== ykfC (Gamma-D-glutamyl-L-lysine dipeptidyl-peptidase) in Bacillus subtilis ==

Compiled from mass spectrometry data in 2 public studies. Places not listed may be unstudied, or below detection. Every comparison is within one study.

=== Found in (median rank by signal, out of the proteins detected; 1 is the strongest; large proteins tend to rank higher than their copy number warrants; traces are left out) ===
* spores and germinating cells: no. 970 of 1500 (1 study)

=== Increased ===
* 20 h vs 8 h of biofilm growth, in pellicle biofilm of Bacillus subtilis NCIB 3610: 3x (n=3)
* 32 h vs 8 h of biofilm growth, in pellicle biofilm of Bacillus subtilis NCIB 3610: 5.3x (n=3)